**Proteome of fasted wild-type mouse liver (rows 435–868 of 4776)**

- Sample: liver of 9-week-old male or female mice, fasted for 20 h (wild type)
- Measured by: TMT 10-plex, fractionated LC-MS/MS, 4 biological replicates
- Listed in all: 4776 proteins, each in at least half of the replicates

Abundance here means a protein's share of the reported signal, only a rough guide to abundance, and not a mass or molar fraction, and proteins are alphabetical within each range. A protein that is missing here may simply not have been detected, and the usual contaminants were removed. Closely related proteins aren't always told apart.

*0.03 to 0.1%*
- A1cf (APOBEC1 complementation factor)
- Aadat (Kynurenine/alpha-aminoadipate aminotransferase, mitochondrial)
- Abcb4 (Phosphatidylcholine translocator ABCB4)
- Abcc2 (ATP-binding cassette sub-family C member 2)
- Abce1 (ATP-binding cassette sub-family E member 1)
- Abhd14b (Putative protein-lysine deacylase ABHD14B)
- Acacb (Acetyl-CoA carboxylase 2)
- Acad8 (Isobutyryl-CoA dehydrogenase, mitochondrial)
- Acadsb (Short/branched chain specific acyl-CoA dehydrogenase, mitochondrial)
- Acbd5 (Acyl-CoA-binding domain-containing protein 5)
- Acot1 (Acyl-coenzyme A thioesterase 1)
- Acot12 (Acetyl-coenzyme A thioesterase)
- Acsm3 (Acyl-coenzyme A synthetase ACSM3, mitochondrial)
- Acsm5 (Acyl-coenzyme A synthetase ACSM5, mitochondrial)
- Actr2 (Actin-related protein 2)
- Actr3 (Actin-related protein 3)
- Acy1 (Aminoacylase-1)
- Afdn (Afadin)
- Afg3l2 (Mitochondrial inner membrane m-AAA protease component AFG3L2)
- Agxt (Alanine--glyoxylate aminotransferase)
- Akr1c14 (3-alpha-hydroxysteroid dehydrogenase type 1)
- Akr1d1 (Aldo-keto reductase family 1 member D1)
- Aldh16a1 (Aldehyde dehydrogenase family 16 member A1)
- Aldh1a7 (Aldehyde dehydrogenase, cytosolic 1)
- Amacr (Alpha-methylacyl-CoA racemase)
- Anpep (Aminopeptidase N)
- Anxa2 (Annexin A2)
- Anxa4 (Annexin A4)
- Aox1 (Aldehyde oxidase 1)
- Ap3b1 (AP-3 complex subunit beta-1)
- Apeh (Acylamino-acid-releasing enzyme)
- Arcn1 (Coatomer subunit delta)
- Arfgap2 (ADP-ribosylation factor GTPase-activating protein 2)
- Arhgdia (Rho GDP-dissociation inhibitor 1)
- Arpc2 (Actin-related protein 2/3 complex subunit 2)
- As3mt (Arsenite methyltransferase)
- Asgr1 (Asialoglycoprotein receptor 1)
- Aspdh (Aspartate dehydrogenase domain-containing protein)
- Atic (Bifunctional purine biosynthesis protein ATIC)
- Atp5pd (ATP synthase peripheral stalk subunit d, mitochondrial)
- Atp5pf (ATP synthase peripheral stalk subunit F6, mitochondrial)
- Atp6v1a (V-type proton ATPase catalytic subunit A)
- Bag3 (BAG family molecular chaperone regulator 3)
- Bbox1 (Gamma-butyrobetaine dioxygenase)
- Bcap31 (B-cell receptor-associated protein 31)
- Blvrb (Flavin reductase (NADPH))
- Bpnt1 (3'(2'),5'-bisphosphate nucleotidase 1)
- Cald1 (Caldesmon 1)
- Calm2 (Calmodulin-2)
- Cand1 (Cullin-associated NEDD8-dissociated protein 1)
- Caprin1 (Caprin-1)
- Cct6a (T-complex protein 1 subunit zeta)
- Cdc42bpb (Serine/threonine-protein kinase MRCK beta)
- Cdv3 (Protein CDV3)
- Cenpv (Centromere protein V)
- Ces1 (Liver carboxylesterase 1)
- Ces2c (Acylcarnitine hydrolase)
- Ces2e (Pyrethroid hydrolase Ces2e)
- Ces3a (Carboxylesterase 3A)
- Cgn (Cingulin)
- Chchd3 (MICOS complex subunit Mic19)
- Clec4f (C-type lectin domain family 4 member F)
- Clybl (Citramalyl-CoA lyase, mitochondrial)
- Cmbl (Carboxymethylenebutenolidase homolog)
- Cndp2 (Cytosolic non-specific dipeptidase)
- Cnn3 (Calponin-3)
- Coasy (Bifunctional coenzyme A synthase)
- Cobll1 (Cordon-bleu protein-like 1)
- Col14a1 (Collagen alpha-1(XIV) chain)
- Col6a1 (Collagen alpha-1(VI) chain)
- Col6a2 (Collagen alpha-2(VI) chain)
- Comt (Catechol O-methyltransferase)
- Copb1 (Coatomer subunit beta)
- Copg1 (Coatomer subunit gamma-1)
- Cops4 (COP9 signalosome complex subunit 4)
- Coq8a (Atypical kinase COQ8A, mitochondrial)
- Coro1b (Coronin-1B)
- Coro1c (Coronin-1C)
- Cox5b (Cytochrome c oxidase subunit 5B, mitochondrial)
- Cox6b1 (Cytochrome c oxidase subunit 6B1)
- Cp (Ceruloplasmin)
- Cryz (Quinone oxidoreductase)
- Csde1 (Cold shock domain-containing protein E1)
- Ctnna1 (Catenin alpha-1)
- Ctsb (Cathepsin B)
- Cyb5r3 (NADH-cytochrome b5 reductase 3)
- Cyc1 (Cytochrome c1, heme protein, mitochondrial)
- Cycs (Cytochrome c, somatic)
- Cyp27a1 (Sterol 26-hydroxylase, mitochondrial)
- Cyp2a5 (Cytochrome P450 2A5)
- Cyp2c23 (Cytochrome P450 2C44)
- Cyp2c29 (Cytochrome P450 2C29)
- Cyp2c70 (Cytochrome P450 2C70)
- Cyp2d10 (Cytochrome P450 2D10)
- Cyp2d9 (Cytochrome P450 2D9)
- Cyp3a11 (Cytochrome P450 3A11)
- Cyp3a13 (Cytochrome P450 3A13)
- Cyp7b1 (Cytochrome P450 7B1)
- Dbnl (Drebrin-like protein)
- Dctn1 (Dynactin subunit 1)
- Dcxr (L-xylulose reductase)
- Ddah1 (N(G),N(G)-dimethylarginine dimethylaminohydrolase 1)
- Ddc (Aromatic-L-amino-acid decarboxylase)
- Ddost (Dolichyl-diphosphooligosaccharide--protein glycosyltransferase 48 kDa subunit)
- Ddt (D-dopachrome decarboxylase)
- Ddx21 (Nucleolar RNA helicase 2)
- Decr2 (Peroxisomal 2,4-dienoyl-CoA reductase [(3E)-enoyl-CoA-producing])
- Dglucy (D-glutamate cyclase, mitochondrial)
- Dhfr (Dihydrofolate reductase)
- Dhrs4 (Dehydrogenase/reductase SDR family member 4)
- Dhtkd1 (2-oxoadipate dehydrogenase complex component E1)
- Dhx15 (ATP-dependent RNA helicase DHX15)
- Dlat (Dihydrolipoyllysine-residue acetyltransferase component of pyruvate dehydrogenase complex, mitochondrial)
- Dlg1 (Disks large homolog 1)
- Dnaja1 (DnaJ homolog subfamily A member 1)
- Dnaja3 (DnaJ homolog subfamily A member 3, mitochondrial)
- Dnajc3 (DnaJ homolog subfamily C member 3)
- Dnm2 (Dynamin-2)
- Dnpep (Aspartyl aminopeptidase)
- Dpp3 (Dipeptidyl peptidase 3)
- Dpysl2 (Dihydropyrimidinase-related protein 2)
- Dsg2 (Desmoglein-2)
- Dstn (Destrin)
- Echdc2 (Enoyl-CoA hydratase domain-containing protein 2, mitochondrial)
- Eci1 (Enoyl-CoA delta isomerase 1, mitochondrial)
- Eci2 (Enoyl-CoA delta isomerase 2)
- Eef1b (Elongation factor 1-beta)
- Eef1g (Elongation factor 1-gamma)
- Eif2a (Eukaryotic translation initiation factor 2A)
- Eif2s1 (Eukaryotic translation initiation factor 2 subunit 1)
- Eif2s3x (Eukaryotic translation initiation factor 2 subunit 3, X-linked)
- Eif3b (Eukaryotic translation initiation factor 3 subunit B)
- Eif3c (Eukaryotic translation initiation factor 3 subunit C)
- Eif3i (Eukaryotic translation initiation factor 3 subunit I)
- Eif3l (Eukaryotic translation initiation factor 3 subunit L)
- Eif4h (Eukaryotic translation initiation factor 4H)
- Eif5 (Eukaryotic translation initiation factor 5)
- Eif5a (Eukaryotic translation initiation factor 5A-1)
- Eif5b (Eukaryotic translation initiation factor 5B)
- Enpep (Glutamyl aminopeptidase)
- Entpd5 (Ectonucleoside triphosphate diphosphohydrolase 5)
- Erap1 (Endoplasmic reticulum aminopeptidase 1)
- Erc1 (ELKS/Rab6-interacting/CAST family member 1)
- Esd (S-formylglutathione hydrolase)
- Ethe1 (Persulfide dioxygenase ETHE1, mitochondrial)
- Etnppl (Ethanolamine-phosphate phospho-lyase)
- Fabp2 (Fatty acid-binding protein, intestinal)
- Fabp4 (Fatty acid-binding protein, adipocyte)
- Fabp5 (Fatty acid-binding protein 5)
- FAM120A (Constitutive coactivator of PPAR-gamma-like protein 1)
- Fam136a (Protein FAM136A)
- Farsa (Phenylalanine--tRNA ligase alpha subunit)
- Farsb (Phenylalanine--tRNA ligase beta subunit)
- Fech (Ferrochelatase, mitochondrial)
- Fermt2 (Fermitin family homolog 2)
- Fgg (Fibrinogen gamma chain)
- Fggy (FGGY carbohydrate kinase domain-containing protein)
- Fkbp4 (Peptidyl-prolyl cis-trans isomerase FKBP4)
- Fkbp5 (Peptidyl-prolyl cis-trans isomerase FKBP5)
- Galk1 (Galactokinase)
- Gars1 (Glycine--tRNA ligase)
- Gart (Trifunctional purine biosynthetic protein adenosine-3)
- Gatd3 (Glutamine amidotransferase-like class 1 domain-containing protein 3, mitochondrial)
- Gbe1 (1,4-alpha-glucan-branching enzyme)
- Gcat (2-amino-3-ketobutyrate coenzyme A ligase, mitochondrial)
- Gck (Hexokinase-4)
- Gckr (Glucokinase regulatory protein)
- Gclc (Glutamate--cysteine ligase catalytic subunit)
- Gclm (Glutamate--cysteine ligase regulatory subunit)
- Gcn1 (Stalled ribosome sensor GCN1)
- Gfm1 (Elongation factor G, mitochondrial)
- Glod4 (Glyoxalase domain-containing protein 4)
- Gmps (GMP synthase [glutamine-hydrolyzing])
- Gne (Bifunctional UDP-N-acetylglucosamine 2-epimerase/N-acetylmannosamine kinase)
- Golgb1 (Golgi autoantigen, golgin subfamily b, macrogolgin 1)
- Gphn (Gephyrin)
- Grhpr (Glyoxylate reductase/hydroxypyruvate reductase)
- Gsn (Gelsolin)
- Gspt1 (Eukaryotic peptide chain release factor GTP-binding subunit ERF3A)
- Gsr (Glutathione reductase, mitochondrial)
- Gstk1 (Glutathione S-transferase kappa 1)
- Gstm2 (Glutathione S-transferase Mu 2)
- Gsto1 (Glutathione S-transferase omega-1)
- Gstt1 (Glutathione S-transferase theta-1)
- Gulo (L-gulonolactone oxidase)
- Gys2 (Glycogen [starch] synthase, liver)
- H1-2 (Histone H1.2)
- H3-3a (Histone H3.3)
- H4c1 (Histone H4)
- Hagh (Hydroxyacylglutathione hydrolase, mitochondrial)
- Hars1 (Histidine--tRNA ligase, cytoplasmic)
- Hbs1l (HBS1-like protein)
- Hdgf (Hepatoma-derived growth factor)
- Hectd1 (E3 ubiquitin-protein ligase HECTD1)
- Helz2 (3'-5' exoribonuclease HELZ2)
- Hibadh (3-hydroxyisobutyrate dehydrogenase, mitochondrial)
- Hip1r (Huntingtin-interacting protein 1-related protein)
- Hist2h2aa1 (Histone H2A type 2-A)
- Hnrnpa1 (Heterogeneous nuclear ribonucleoprotein A1)
- Hnrnpab (Heterogeneous nuclear ribonucleoprotein A/B)
- Hnrnpd (Heterogeneous nuclear ribonucleoprotein D0)
- Hnrnpf (Heterogeneous nuclear ribonucleoprotein F)
- Hnrnph2 (Heterogeneous nuclear ribonucleoprotein H2)
- Hnrnpul2 (Heterogeneous nuclear ribonucleoprotein U-like protein 2)
- Hoga1 (4-hydroxy-2-oxoglutarate aldolase, mitochondrial)
- Hpx (Hemopexin)
- Hsd17b10 (3-hydroxyacyl-CoA dehydrogenase type-2)
- Hsd17b13 (17-beta-hydroxysteroid dehydrogenase 13)
- Hsd17b2 (Estradiol 17-beta-dehydrogenase 2)
- Hsd3b3 (3 beta-hydroxysteroid dehydrogenase/Delta 5-->4-isomerase type 3)
- Hspa1a (Heat shock 70 kDa protein 1A)
- Hsph1 (Heat shock protein 105 kDa)
- Iars1 (Isoleucine--tRNA ligase, cytoplasmic)
- Iars2 (Isoleucine--tRNA ligase, mitochondrial)
- Ide (Insulin-degrading enzyme)
- Idh3b (Isocitrate dehydrogenase)
- Igkc (Immunoglobulin kappa constant)
- Iigp1 (Interferon-inducible GTPase 1)
- Inmt (Indolethylamine N-methyltransferase)
- Itgb1 (Integrin beta-1)
- Itih2 (Inter-alpha-trypsin inhibitor heavy chain H2)
- Keg1 (Glycine N-acyltransferase-like protein Keg1)
- Khk (Ketohexokinase)
- Kif5b (Kinesin-1 heavy chain)
- Kmo (Kynurenine 3-monooxygenase)
- Kng1 (Kininogen-1)
- Kyat1 (Kynurenine--oxoglutarate transaminase 1)
- Kynu (Kynureninase)
- L2hgdh (L-2-hydroxyglutarate dehydrogenase, mitochondrial)
- Lactb (Serine beta-lactamase-like protein LACTB, mitochondrial)
- Lasp1 (LIM and SH3 domain protein 1)
- Lcp1 (Plastin-2)
- Letm1 (Mitochondrial proton/calcium exchanger protein)
- Lgals9 (Galectin-9)
- Lman1 (Protein ERGIC-53)
- Lonp2 (Lon protease homolog 2, peroxisomal)
- Lrrc59 (Leucine-rich repeat-containing protein 59)
- Man2a1 (Alpha-mannosidase 2)
- Map4 (Microtubule-associated protein 4)
- Mars1 (Methionine--tRNA ligase, cytoplasmic)
- Mavs (Mitochondrial antiviral-signaling protein)
- Mia2 (Melanoma inhibitory activity protein 2)
- Msra (Mitochondrial peptide methionine sulfoxide reductase)
- Mtarc1 (Mitochondrial amidoxime-reducing component 1)
- Mtco2 (Cytochrome c oxidase subunit 2)
- Mup3 (Major urinary protein 3)
- Myl6 (Myosin light polypeptide 6)
- Myo18a (Unconventional myosin-XVIIIa)
- Myo1c (Unconventional myosin-Ic)
- Myo6 (Unconventional myosin-VI)
- Nampt (Nicotinamide phosphoribosyltransferase)
- Nars1 (Asparagine--tRNA ligase, cytoplasmic)
- Ndrg2 (Protein NDRG2)
- Ndufa10 (NADH dehydrogenase [ubiquinone] 1 alpha subcomplex subunit 10, mitochondrial)
- Ndufa2 (NADH dehydrogenase [ubiquinone] 1 alpha subcomplex subunit 2)
- Ndufa4 (Cytochrome c oxidase subunit NDUFA4)
- Ndufa7 (NADH dehydrogenase [ubiquinone] 1 alpha subcomplex subunit 7)
- Ndufa9 (NADH dehydrogenase [ubiquinone] 1 alpha subcomplex subunit 9, mitochondrial)
- Ndufs5 (NADH dehydrogenase [ubiquinone] iron-sulfur protein 5)
- Nipsnap1 (Protein NipSnap homolog 1)
- Nit1 (Deaminated glutathione amidase)
- Nme1 (Nucleoside diphosphate kinase A)
- Nmt1 (Glycylpeptide N-tetradecanoyltransferase 1)
- Nomo1 (BOS complex subunit NOMO1)
- Nono (Non-POU domain-containing octamer-binding protein)
- Npm1 (Nucleophosmin)
- Nqo2 (Ribosyldihydronicotinamide dehydrogenase [quinone])
- Nucb1 (Nucleobindin-1)
- Nudt12 (NAD-capped RNA hydrolase NUDT12)
- Nudt7 (Peroxisomal coenzyme A diphosphatase NUDT7)
- Numa1 (Nuclear mitotic apparatus protein 1)
- Pa2g4 (Proliferation-associated protein 2G4)
- Pacsin2 (Protein kinase C and casein kinase substrate in neurons protein 2)
- Pacsin3 (Protein kinase C and casein kinase II substrate protein 3)
- Paics (Bifunctional phosphoribosylaminoimidazole carboxylase/phosphoribosylaminoimidazole succinocarboxamide synthetase)
- Pals2 (Protein PALS2)
- Pcyt1a (Choline-phosphate cytidylyltransferase A)
- Pcyt2 (Ethanolamine-phosphate cytidylyltransferase)
- Pdhb (Pyruvate dehydrogenase E1 component subunit beta, mitochondrial)
- Pdlim5 (PDZ and LIM domain protein 5)
- Pecr (Peroxisomal trans-2-enoyl-CoA reductase)
- Pfkfb1 (6-phosphofructo-2-kinase/fructose-2,6-bisphosphatase 1)
- Pgam1 (Phosphoglycerate mutase 1)
- Pgd (6-phosphogluconate dehydrogenase, decarboxylating)
- Pgm3 (Phosphoacetylglucosamine mutase)
- Pgrmc1 (Membrane-associated progesterone receptor component 1)
- Phb1 (Prohibitin 1)
- Pipox (Peroxisomal sarcosine oxidase)
- Pitrm1 (Presequence protease, mitochondrial)
- Pkm (Pyruvate kinase PKM)
- Pkp2 (Plakophilin-2)
- Plaa (Phospholipase A-2-activating protein)
- Pmpca (Mitochondrial-processing peptidase subunit alpha)
- Pnp (Purine nucleoside phosphorylase)
- Pnpo (Pyridoxine-5'-phosphate oxidase)
- Pnpt1 (Polyribonucleotide nucleotidyltransferase 1, mitochondrial)
- Ppp2ca (Serine/threonine-protein phosphatase 2A catalytic subunit alpha isoform)
- Prdx2 (Peroxiredoxin-2)
- Prdx3 (Thioredoxin-dependent peroxide reductase, mitochondrial)
- Prdx4 (Peroxiredoxin-4)
- Prdx5 (Peroxiredoxin-5, mitochondrial)
- Prep (Prolyl endopeptidase)
- Prkar2a (cAMP-dependent protein kinase type II-alpha regulatory subunit)
- Prkcsh (Glucosidase 2 subunit beta)
- Prodh2 (Hydroxyproline dehydrogenase)
- Prpf8 (Pre-mRNA-processing-splicing factor 8)
- Psma1 (Proteasome subunit alpha type-1)
- Psma3 (Proteasome subunit alpha type-3)
- Psma4 (Proteasome subunit alpha type-4)
- Psma7 (Proteasome subunit alpha type-7)
- Psmb1 (Proteasome subunit beta type-1)
- Psmc3 (26S proteasome regulatory subunit 6A)
- Psmc4 (26S proteasome regulatory subunit 6B)
- Psmc5 (26S proteasome regulatory subunit 8)
- Psmc6 (26S proteasome regulatory subunit 10B)
- Psmd1 (26S proteasome non-ATPase regulatory subunit 1)
- Psmd11 (26S proteasome non-ATPase regulatory subunit 11)
- Psmd12 (26S proteasome non-ATPase regulatory subunit 12)
- Psmd13 (26S proteasome non-ATPase regulatory subunit 13)
- Psmd3 (26S proteasome non-ATPase regulatory subunit 3)
- Psme1 (Proteasome activator complex subunit 1)
- Pter (N-acetyltaurine hydrolase)
- Ptgr2 (Prostaglandin reductase 2)
- Ptgr3 (Prostaglandin reductase-3)
- Pura (Transcriptional activator protein Pur-alpha)
- Q91V76 (Ester hydrolase C11orf54 homolog)
- Qars1 (Glutamine--tRNA ligase)
- Qdpr (Dihydropteridine reductase)
- Qprt (Nicotinate-nucleotide pyrophosphorylase [carboxylating])
- Rab11b (Ras-related protein Rab-11B)
- Rab14 (Ras-related protein Rab-14)
- Rab1b (Ras-related protein Rab-1B)
- Rad23b (UV excision repair protein RAD23 homolog B)
- Rars1 (Arginine--tRNA ligase, cytoplasmic)
- Rbm14 (RNA-binding protein 14)
- Retsat (All-trans-retinol 13,14-reductase)
- Rnh1 (Ribonuclease inhibitor)
- Rpl12 (Large ribosomal subunit protein uL11)
- Rpl13 (Large ribosomal subunit protein eL13)
- Rpl6 (Large ribosomal subunit protein eL6)
- Rpl7a (Large ribosomal subunit protein eL8)
- Rpn2 (Dolichyl-diphosphooligosaccharide--protein glycosyltransferase subunit 2)
- Rps10 (Small ribosomal subunit protein eS10)
- Rps11 (Small ribosomal subunit protein uS17)
- Rps13 (Small ribosomal subunit protein uS15)
- Rps15a (Small ribosomal subunit protein uS8)
- Rps16 (Small ribosomal subunit protein uS9)
- Rps18 (Small ribosomal subunit protein uS13)
- Rps2 (Small ribosomal subunit protein uS5)
- Rps23 (Small ribosomal subunit protein uS12)
- Rps25 (Small ribosomal subunit protein eS25)
- Rps5 (Small ribosomal subunit protein uS7)
- Rps6 (Small ribosomal subunit protein eS6)
- Rps8 (Small ribosomal subunit protein eS8)
- Rps9 (Small ribosomal subunit protein uS4)
- Rpsa (Small ribosomal subunit protein uS2)
- Rtcb (RNA-splicing ligase RtcB homolog)
- Samhd1 (Deoxynucleoside triphosphate triphosphohydrolase SAMHD1)
- Sars1 (Serine--tRNA ligase, cytoplasmic)
- Sds (L-serine dehydratase/L-threonine deaminase)
- Sec14l4 (SEC14-like protein 4)
- Sec23a (Protein transport protein Sec23A)
- Sec23ip (SEC23-interacting protein)
- Sec24c (Sec24-related gene family, member C (S. cerevisiae))
- Sec24d (Sec24-related gene family, member D (S. cerevisiae))
- Selenbp1 (Methanethiol oxidase)
- Sephs2 (Selenide, water dikinase 2)
- Septin9 (Septin-9)
- Serbp1 (SERPINE1 mRNA-binding protein 1)
- Serpina3k (Serine protease inhibitor A3K)
- Serpinc1 (Antithrombin-III)
- Sf3b1 (Splicing factor 3B subunit 1)
- Sf3b2 (Splicing factor 3B subunit 2)
- Sf3b3 (Splicing factor 3B subunit 3)
- Sfxn1 (Sideroflexin-1)
- Slc25a15 (Mitochondrial ornithine transporter 1)
- Slc25a22 (Mitochondrial glutamate carrier 1)
- Slc25a3 (Solute carrier family 25 member 3)
- Smc3 (Structural maintenance of chromosomes protein 3)
- Snrnp200 (U5 small nuclear ribonucleoprotein 200 kDa helicase)
- Snrnp70 (U1 small nuclear ribonucleoprotein 70 kDa)
- Sntb1 (Beta-1-syntrophin)
- Snx2 (Sorting nexin-2)
- Snx6 (Sorting nexin-6)
- Sod1 (Superoxide dismutase [Cu-Zn])
- Sod2 (Superoxide dismutase [Mn], mitochondrial)
- Sorbs2 (Sorbin and SH3 domain-containing protein 2)
- Spr (Sepiapterin reductase)
- Spta1 (Spectrin alpha chain, erythrocytic 1)
- Sptb (Spectrin beta chain, erythrocytic)
- Sqor (Sulfide:quinone oxidoreductase, mitochondrial)
- Srp54c (Signal recognition particle 54 kDa protein)
- Srp68 (Signal recognition particle subunit SRP68)
- Srpra (Signal recognition particle receptor subunit alpha)
- Srsf1 (Serine/arginine-rich splicing factor 1)
- Ssb (Lupus La protein homolog)
- Stbd1 (Starch-binding domain-containing protein 1)
- Stt3a (Dolichyl-diphosphooligosaccharide--protein glycosyltransferase subunit STT3A)
- Sult1a1 (Sulfotransferase 1A1)
- Sult2a8 (Sulfotransferase 2A8)
- Suox (Sulfite oxidase, mitochondrial)
- Syncrip (Heterogeneous nuclear ribonucleoprotein Q)
- Tagln2 (Transgelin-2)
- Tat (Tyrosine aminotransferase)
- Tdo2 (Tryptophan 2,3-dioxygenase)
- Tfam (Transcription factor A, mitochondrial)
- Thbs1 (Thrombospondin-1)
- Tjp1 (Tight junction protein 1)
- Tmt1b (Thiol S-methyltransferase TMT1B)
- Tns1 (Tensin-1)
- Trim28 (Transcription intermediary factor 1-beta)
- Txn (Thioredoxin)
- Txndc5 (Thioredoxin domain-containing protein 5)
- Ubap2l (Ubiquitin-associated protein 2-like)
- Ube2v1 (Ubiquitin-conjugating enzyme E2 variant 1)
- Ubr4 (E3 ubiquitin-protein ligase UBR4)
- Ufl1 (E3 UFM1-protein ligase 1)
- Ugt2a3 (UDP-glucuronosyltransferase 2A3)
- Ugt2b17 (UDP-glucuronosyltransferase 2B17)
- Ugt2b34 (UDP-glucuronosyltransferase)
- Ugt3a2 (UDP-glucuronosyltransferase 3A2)
- Umps (Uridine 5'-monophosphate synthase)
- Upf1 (Regulator of nonsense transcripts 1)
- Uqcrb (Cytochrome b-c1 complex subunit 7)
- Uqcrfs1 (Cytochrome b-c1 complex subunit Rieske, mitochondrial)
- Usp5 (Ubiquitin carboxyl-terminal hydrolase 5)
- Usp9x (Ubiquitin carboxyl-terminal hydrolase 9X)
- Vdac2 (Non-selective voltage-gated ion channel VDAC2)
- Vdac3 (Non-selective voltage-gated ion channel VDAC3)
- Vps35 (Vacuolar protein sorting-associated protein 35)
- Vwa5a (von Willebrand factor A domain-containing protein 5A)
- Wdr1 (WD repeat-containing protein 1)
- Xylb (Xylulose kinase)
- Yars1 (Tyrosine--tRNA ligase, cytoplasmic)